BT_2136 (Putative purple acid phosphatase) in Bacteroides thetaiotaomicron [Q8A5V0]

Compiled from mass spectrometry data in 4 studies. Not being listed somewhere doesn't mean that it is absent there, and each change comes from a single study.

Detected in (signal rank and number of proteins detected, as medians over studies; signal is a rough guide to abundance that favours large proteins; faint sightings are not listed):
- cultured cells	rank 1300 of 1900 (2 studies)
- cultured cells (Bacteroides thetaiotaomicron with Agathobacter rectalis)	rank 1400 of 2000 (1 study)

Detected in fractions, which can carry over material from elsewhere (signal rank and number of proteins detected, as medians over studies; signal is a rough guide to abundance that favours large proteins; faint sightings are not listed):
- cultured cells, membranes	rank 570 of 3200 (1 study)

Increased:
- whole cells of Bacteroides thetaiotaomicron VPI-5482; rokA deletion in ppGpp0 background vs ppGpp0 alone: 1.6× (n=6)

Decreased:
- Bacteroides thetaiotaomicron VPI-5482 cultures in minimal medium; egg-white protein vs glucose as sole carbon source: 3.1× (n=3)
- Bacteroides thetaiotaomicron VPI-5482 cultures in minimal medium; mucin vs glucose as sole carbon source: 3.6× (n=3)